Title: V-type proton ATPase subunit G (LOC100305477), Glycine max [C6SV85]

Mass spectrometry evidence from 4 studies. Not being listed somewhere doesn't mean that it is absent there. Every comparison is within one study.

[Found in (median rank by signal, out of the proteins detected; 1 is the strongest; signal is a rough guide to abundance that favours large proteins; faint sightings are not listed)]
- tempeh (microbial community with Glycine max): #570 of 1100 (1 study)
- seed: #1400 of 3500 (1 study)
- leaf: #2700 of 7200 (1 study)
- root: #3000 of 5500 (1 study)